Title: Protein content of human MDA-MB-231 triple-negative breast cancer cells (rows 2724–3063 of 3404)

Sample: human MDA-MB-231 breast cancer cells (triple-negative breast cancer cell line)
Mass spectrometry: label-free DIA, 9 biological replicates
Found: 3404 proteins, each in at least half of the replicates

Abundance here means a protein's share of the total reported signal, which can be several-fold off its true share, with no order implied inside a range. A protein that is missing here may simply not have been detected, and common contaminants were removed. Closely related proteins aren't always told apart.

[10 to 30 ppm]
AASS – Alpha-aminoadipic semialdehyde synthase, mitochondrial
ABR – Active breakpoint cluster region-related protein
ABRAXAS2 – BRISC complex subunit Abraxas 2
AGL – Glycogen debranching enzyme
AGPAT1 – 1-acyl-sn-glycerol-3-phosphate acyltransferase alpha
AGRN – Agrin
AGTPBP1 – Cytosolic carboxypeptidase 1
AKAP8 – A-kinase anchor protein 8
AMPD2 – AMP deaminase 2
ARFGEF1 – Brefeldin A-inhibited guanine nucleotide-exchange protein 1
ARHGAP21 – Rho GTPase-activating protein 21
ARHGAP5 – Rho GTPase-activating protein 5
ATG9A – Autophagy-related protein 9A
ATP6V0A1 – V-type proton ATPase 116 kDa subunit a 1
BAG4 – BAG family molecular chaperone regulator 4
BAIAP2 – BAR/IMD domain-containing adapter protein 2
BCL2L1 – Bcl-2-like protein 1
BIN3 – Bridging integrator 3
BNIP3 – BCL2/adenovirus E1B 19 kDa protein-interacting protein 3
C11orf54 – Ester hydrolase C11orf54
CBL – E3 ubiquitin-protein ligase CBL
CDC42EP1 – Cdc42 effector protein 1
CDK11B – Cyclin-dependent kinase 11B
CDK5 – Cyclin-dependent kinase 5
CDK5RAP3 – CDK5 regulatory subunit-associated protein 3
CDK6 – Cyclin-dependent kinase 6
CEP250 – Centrosome-associated protein CEP250
CHEK1 – Serine/threonine-protein kinase Chk1
COL12A1 – Collagen alpha-1(XII) chain
COX20 – Cytochrome c oxidase assembly protein COX20, mitochondrial
CPT2 – Carnitine O-palmitoyltransferase 2, mitochondrial
CRAT – Carnitine O-acetyltransferase
CTCF – Transcriptional repressor CTCF
CTH – Cystathionine gamma-lyase
CUL3 – Cullin-3
CYBRD1 – Plasma membrane ascorbate-dependent reductase CYBRD1
DAP3 – Small ribosomal subunit protein mS29
DDI2 – Protein DDI1 homolog 2
DDRGK1 – DDRGK domain-containing protein 1
DDX10 – Probable ATP-dependent RNA helicase DDX10
DIS3 – Exosome complex exonuclease RRP44
DNAJB12 – DnaJ homolog subfamily B member 12
DNAJC8 – DnaJ homolog subfamily C member 8
ELOVL5 – Very long chain fatty acid elongase 5
EMC6 – ER membrane protein complex subunit 6
EMG1 – Ribosomal RNA small subunit methyltransferase NEP1
EPB41L1 – Band 4.1-like protein 1
EPHB2 – Ephrin type-B receptor 2
EXOC8 – Exocyst complex component 8
EXOSC7 – Exosome complex component RRP42
FNTA – Protein farnesyltransferase/geranylgeranyltransferase type-1 subunit alpha
FUNDC2 – FUN14 domain-containing protein 2
GET4 – Golgi to ER traffic protein 4 homolog
GIGYF2 – GRB10-interacting GYF protein 2
GLYR1 – Cytokine-like nuclear factor N-PAC
GMPR – GMP reductase 1
GOLGA2 – Golgin subfamily A member 2
GPKOW – G-patch domain and KOW motifs-containing protein
GRIPAP1 – GRIP1-associated protein 1
HBS1L – HBS1-like protein
HELZ2 – 3'-5' exoribonuclease HELZ2
HEXA – Beta-hexosaminidase subunit alpha
IFIT5 – Interferon-induced protein with tetratricopeptide repeats 5
IPO11 – Importin-11
IPO8 – Importin-8
ISYNA1 – Inositol-3-phosphate synthase 1
KDM3B – Lysine-specific demethylase 3B
KEAP1 – Kelch-like ECH-associated protein 1
KIF13B – Kinesin-like protein KIF13B
KIFC1 – Kinesin-like protein KIFC1
KMT2A – Histone-lysine N-methyltransferase 2A
LARS2 – Leucine--tRNA ligase, mitochondrial
LAS1L – Ribosomal biogenesis protein LAS1L
LEMD3 – Inner nuclear membrane protein Man1
LOXL2 – Lysyl oxidase homolog 2
LSR – Lipolysis-stimulated lipoprotein receptor
MAD1L1 – Mitotic spindle assembly checkpoint protein MAD1
MARCHF5 – E3 ubiquitin-protein ligase MARCHF5
MARK2 – Serine/threonine-protein kinase MARK2
MECP2 – Methyl-CpG-binding protein 2
METAP2 – Methionine aminopeptidase 2
MIA3 – Transport and Golgi organization protein 1 homolog
MPI – Mannose-6-phosphate isomerase
MPRIP – Myosin phosphatase Rho-interacting protein
MRPS16 – Small ribosomal subunit protein bS16m
MRPS31 – Small ribosomal subunit protein mS31
MRPS35 – Small ribosomal subunit protein mS35
MRPS5 – Small ribosomal subunit protein uS5m
NDUFB3 – NADH dehydrogenase [ubiquinone] 1 beta subcomplex subunit 3
NDUFB9 – NADH dehydrogenase [ubiquinone] 1 beta subcomplex subunit 9
NFATC2 – Nuclear factor of activated T-cells, cytoplasmic 2
NFIC – Nuclear factor 1 C-type
NMD3 – 60S ribosomal export protein NMD3
NOM1 – Nucleolar MIF4G domain-containing protein 1
NUF2 – Kinetochore protein Nuf2
NUP43 – Nucleoporin Nup43
OXCT1 – Succinyl-CoA:3-ketoacid coenzyme A transferase 1, mitochondrial
PAPOLA – Poly(A) polymerase alpha
PCM1 – Pericentriolar material 1 protein
PDPR – Pyruvate dehydrogenase phosphatase regulatory subunit, mitochondrial
PKN1 – Serine/threonine-protein kinase N1
PNO1 – RNA-binding protein PNO1
POP1 – Ribonucleases P/MRP protein subunit POP1
PPP1R8 – Nuclear inhibitor of protein phosphatase 1
PPP4R2 – Serine/threonine-protein phosphatase 4 regulatory subunit 2
PPTC7 – Protein phosphatase PTC7 homolog
PPWD1 – Peptidylprolyl isomerase domain and WD repeat-containing protein 1
PRAG1 – Inactive tyrosine-protein kinase PRAG1
PTPRJ – Receptor-type tyrosine-protein phosphatase eta
Q6ZSR9 – Uncharacterized protein FLJ45252
RAB23 – Ras-related protein Rab-23
RAB8B – Ras-related protein Rab-8B
RAI14 – Ankycorbin
RFC3 – Replication factor C subunit 3
RNF14 – E3 ubiquitin-protein ligase RNF14
RNF40 – E3 ubiquitin-protein ligase BRE1B
ROR1 – Inactive tyrosine-protein kinase transmembrane receptor ROR1
RPP38 – Ribonuclease P protein subunit p38
RPRD2 – Regulation of nuclear pre-mRNA domain-containing protein 2
RPS6KA4 – Ribosomal protein S6 kinase alpha-4
SCARB1 – Scavenger receptor class B member 1
SDF2 – Stromal cell-derived factor 2
SERPINB8 – Serpin B8
SIGMAR1 – Sigma non-opioid intracellular receptor 1
SORT1 – Sortilin
SPG21 – Maspardin
SYMPK – Symplekin
TBC1D15 – TBC1 domain family member 15
TBC1D2 – TBC1 domain family member 2A
TBC1D23 – TBC1 domain family member 23
THOC1 – THO complex subunit 1
THOC2 – THO complex subunit 2
THOC6 – THO complex subunit 6
TSPYL5 – Testis-specific Y-encoded-like protein 5
TTYH3 – Protein tweety homolog 3
TWSG1 – Twisted gastrulation protein homolog 1
UBE3A – Ubiquitin-protein ligase E3A
UBE4A – Ubiquitin conjugation factor E4 A
UFL1 – E3 UFM1-protein ligase 1
UQCC1 – Ubiquinol-cytochrome c reductase complex assembly factor 1
VCPIP1 – Deubiquitinating protein VCPIP1
VTI1B – Vesicle transport through interaction with t-SNAREs homolog 1B
WASHC4 – WASH complex subunit 4
WDR26 – WD repeat-containing protein 26
WDR55 – WD repeat-containing protein 55
WDR70 – WD repeat-containing protein 70
WDR74 – WD repeat-containing protein 74
WTAP – Pre-mRNA-splicing regulator WTAP
XRCC4 – DNA repair protein XRCC4
ZC3H4 – Zinc finger CCCH domain-containing protein 4
ZFP91 – E3 ubiquitin-protein ligase ZFP91

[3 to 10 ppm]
AAMP – Angio-associated migratory cell protein
ABCC1 – Multidrug resistance-associated protein 1
ABLIM1 – Actin-binding LIM protein 1
ACTR10 – Actin-related protein 10
AGPAT5 – 1-acyl-sn-glycerol-3-phosphate acyltransferase epsilon
AGTRAP – Type-1 angiotensin II receptor-associated protein
AHCTF1 – Protein ELYS
AKAP13 – A-kinase anchor protein 13
AKAP8L – A-kinase anchor protein 8-like
AKR1C2 – Aldo-keto reductase family 1 member C2
APOL2 – Apolipoprotein L2
ARHGAP12 – Rho GTPase-activating protein 12
ARHGAP35 – Rho GTPase-activating protein 35
ARMCX3 – Armadillo repeat-containing X-linked protein 3
ASMTL – Probable bifunctional dTTP/UTP pyrophosphatase/methyltransferase protein
ATG7 – Ubiquitin-like modifier-activating enzyme ATG7
ATP13A1 – Endoplasmic reticulum transmembrane helix translocase
BABAM2 – BRISC and BRCA1-A complex member 2
BCL2L13 – Bcl-2-like protein 13
BSDC1 – BSD domain-containing protein 1
CAMSAP2 – Calmodulin-regulated spectrin-associated protein 2
CDC23 – Cell division cycle protein 23 homolog
CDK9 – Cyclin-dependent kinase 9
CEBPB – CCAAT/enhancer-binding protein beta
CLPB – Mitochondrial disaggregase
CNOT3 – CCR4-NOT transcription complex subunit 3
COA4 – Cytochrome c oxidase assembly factor 4 homolog, mitochondrial
COG4 – Conserved oligomeric Golgi complex subunit 4
COPS7B – COP9 signalosome complex subunit 7b
CPNE2 – Copine-2
CSTF2T – Cleavage stimulation factor subunit 2 tau variant
CWF19L1 – CWF19-like protein 1
CXADR – Coxsackievirus and adenovirus receptor
DAG1 – Dystroglycan 1
DBT – Lipoamide acyltransferase component of branched-chain alpha-keto acid dehydrogenase complex, mitochondrial
DHTKD1 – 2-oxoadipate dehydrogenase complex component E1
DIP2B – Disco-interacting protein 2 homolog B
DMAP1 – DNA methyltransferase 1-associated protein 1
DNASE2 – Deoxyribonuclease-2-alpha
DPY30 – Protein dpy-30 homolog
EARS2 – Nondiscriminating glutamyl-tRNA synthetase EARS2, mitochondrial
EFL1 – Elongation factor-like GTPase 1
ELAVL2 – ELAV-like protein 2
ELMO2 – Engulfment and cell motility protein 2
ERCC6L – DNA excision repair protein ERCC-6-like
ERMP1 – Endoplasmic reticulum metallopeptidase 1
EXOSC3 – Exosome complex component RRP40
FCF1 – rRNA-processing protein FCF1 homolog
FDFT1 – Squalene synthase
FRMD6 – FERM domain-containing protein 6
FSTL1 – Follistatin-related protein 1
FTO – Alpha-ketoglutarate-dependent dioxygenase FTO
FYCO1 – FYVE and coiled-coil domain-containing protein 1
FZD7 – Frizzled-7
GATAD2B – Transcriptional repressor p66-beta
GCLC – Glutamate--cysteine ligase catalytic subunit
GEMIN4 – Gem-associated protein 4
GGH – Gamma-glutamyl hydrolase
GNAI1 – Guanine nucleotide-binding protein G(i) subunit alpha-1
GNL2 – Nucleolar GTP-binding protein 2
GNL3L – Guanine nucleotide-binding protein-like 3-like protein
GOLIM4 – Golgi integral membrane protein 4
GOPC – Golgi-associated PDZ and coiled-coil motif-containing protein
GPD1L – Glycerol-3-phosphate dehydrogenase 1-like protein
GSK3B – Glycogen synthase kinase-3 beta
GSTT2/GSTT2B – Glutathione S-transferase theta-2
GUK1 – Guanylate kinase
IKBKB – Inhibitor of nuclear factor kappa-B kinase subunit beta
IMPDH1 – Inosine-5'-monophosphate dehydrogenase 1
IRAK1 – Interleukin-1 receptor-associated kinase 1
ISY1 – Pre-mRNA-splicing factor ISY1 homolog
ITGB5 – Integrin beta-5
ITPRID2 – Protein ITPRID2
JMJD6 – Bifunctional arginine demethylase and lysyl-hydroxylase JMJD6
KDSR – 3-ketodihydrosphingosine reductase
LAMA5 – Laminin subunit alpha-5
LANCL1 – Glutathione S-transferase LANCL1
LOX – Protein-lysine 6-oxidase
LRRFIP2 – Leucine-rich repeat flightless-interacting protein 2
LSM12 – Protein LSM12
LSM14A – Protein LSM14 homolog A
LZTFL1 – Leucine zipper transcription factor-like protein 1
MALT1 – Mucosa-associated lymphoid tissue lymphoma translocation protein 1
MCCC1 – Methylcrotonoyl-CoA carboxylase subunit alpha, mitochondrial
MELTF – Melanotransferrin
MEMO1 – Protein MEMO1
MFSD10 – Major facilitator superfamily domain-containing protein 10
MIA2 – Melanoma inhibitory activity protein 2
MINDY3 – Ubiquitin carboxyl-terminal hydrolase MINDY-3
MOV10 – Helicase MOV-10
MRI1 – Methylthioribose-1-phosphate isomerase
MRPL13 – Large ribosomal subunit protein uL13m
MRPL40 – Large ribosomal subunit protein mL40
MRPL47 – Large ribosomal subunit protein uL29m
MRPS25 – Small ribosomal subunit protein mS25
MRPS6 – Small ribosomal subunit protein bS6m
MRPS9 – Small ribosomal subunit protein uS9m
MTA3 – Metastasis-associated protein MTA3
NBN – Nibrin
NCBP3 – Nuclear cap-binding protein subunit 3
NCDN – Neurochondrin
NCS1 – Neuronal calcium sensor 1
NDUFA3 – NADH dehydrogenase [ubiquinone] 1 alpha subcomplex subunit 3
NDUFA6 – NADH dehydrogenase [ubiquinone] 1 alpha subcomplex subunit 6
NDUFA7 – NADH dehydrogenase [ubiquinone] 1 alpha subcomplex subunit 7
NFIX – Nuclear factor 1 X-type
NGDN – Neuroguidin
NOTCH2 – Neurogenic locus notch homolog protein 2
NUBP1 – Cytosolic Fe-S cluster assembly factor NUBP1
NUP160 – Nuclear pore complex protein Nup160
OSBPL10 – Oxysterol-binding protein-related protein 10
OSBPL9 – Oxysterol-binding protein-related protein 9
OSMR – Oncostatin-M-specific receptor subunit beta
OTUD4 – OTU domain-containing protein 4
OTUD6B – Deubiquitinase OTUD6B
PACS1 – Phosphofurin acidic cluster sorting protein 1
PANK4 – 4'-phosphopantetheine phosphatase
PEX11B – Peroxisomal membrane protein 11B
PHGDH – D-3-phosphoglycerate dehydrogenase
PI4K2A – Phosphatidylinositol 4-kinase type 2-alpha
POLR1B – DNA-directed RNA polymerase I subunit RPA2
PPP1R12C – Protein phosphatase 1 regulatory subunit 12C
PRKRA – Interferon-inducible double-stranded RNA-dependent protein kinase activator A
PTK7 – Inactive tyrosine-protein kinase 7
PUS7 – Pseudouridylate synthase 7 homolog
RABEP1 – Rab GTPase-binding effector protein 1
RACGAP1 – Rac GTPase-activating protein 1
RBBP5 – Retinoblastoma-binding protein 5
RBM22 – Pre-mRNA-splicing factor RBM22
RBM26 – RNA-binding protein 26
RBM28 – RNA-binding protein 28
RBM47 – RNA-binding protein 47
RCN3 – Reticulocalbin-3
RETSAT – All-trans-retinol 13,14-reductase
RFC1 – Replication factor C subunit 1
RRP15 – RRP15-like protein
SARS2 – Serine--tRNA ligase, mitochondrial
SCAF4 – SR-related and CTD-associated factor 4
SCYL2 – SCY1-like protein 2
SELENBP1 – Methanethiol oxidase
SGPL1 – Sphingosine-1-phosphate lyase 1
SHC1 – SHC-transforming protein 1
SLC25A20 – Mitochondrial carnitine/acylcarnitine carrier protein
SLC38A2 – Sodium-coupled neutral amino acid symporter 2
SLC39A14 – Metal cation symporter ZIP14
SLC4A1AP – Kanadaptin
SMARCC1 – SWI/SNF complex subunit SMARCC1
SMARCD2 – SWI/SNF-related matrix-associated actin-dependent regulator of chromatin subfamily D member 2
SMG9 – Nonsense-mediated mRNA decay factor SMG9
SNX17 – Sorting nexin-17
SORBS3 – Vinexin
SPECC1 – Cytospin-B
SPTLC2 – Serine palmitoyltransferase 2
SSH3 – Protein phosphatase Slingshot homolog 3
STBD1 – Starch-binding domain-containing protein 1
STRN3 – Striatin-3
SUGP2 – SURP and G-patch domain-containing protein 2
SUN2 – SUN domain-containing protein 2
TACC1 – Transforming acidic coiled-coil-containing protein 1
TACC2 – Transforming acidic coiled-coil-containing protein 2
TANC1 – Protein TANC1
TBC1D10A – TBC1 domain family member 10A
TCEAL4 – Transcription elongation factor A protein-like 4
TIMMDC1 – Complex I assembly factor TIMMDC1, mitochondrial
TJAP1 – Tight junction-associated protein 1
TM9SF1 – Transmembrane 9 superfamily member 1
TMEM192 – Transmembrane protein 192
TMEM214 – Transmembrane protein 214
TNFRSF10B – Tumor necrosis factor receptor superfamily member 10B
TOM1 – Target of Myb1 membrane trafficking protein
TRIM16 – Tripartite motif-containing protein 16
TRIP11 – Thyroid receptor-interacting protein 11
UBE2E2 – Ubiquitin-conjugating enzyme E2 E2
UBR7 – Putative E3 ubiquitin-protein ligase UBR7
UCKL1 – Uridine-cytidine kinase-like 1
USP15 – Ubiquitin carboxyl-terminal hydrolase 15
USP19 – Ubiquitin carboxyl-terminal hydrolase 19
VPS51 – Vacuolar protein sorting-associated protein 51 homolog
VPS53 – Vacuolar protein sorting-associated protein 53 homolog
WASHC2A – WASH complex subunit 2A
WIZ – Protein Wiz
XAB2 – Pre-mRNA-splicing factor SYF1
YARS2 – Tyrosine--tRNA ligase, mitochondrial
YY1 – Transcriptional repressor protein YY1
ZC3H13 – Zinc finger CCCH domain-containing protein 13
ZCCHC8 – Zinc finger CCHC domain-containing protein 8
ZNF512 – Zinc finger protein 512
ZNF598 – E3 ubiquitin-protein ligase ZNF598
ZNHIT2 – Zinc finger HIT domain-containing protein 2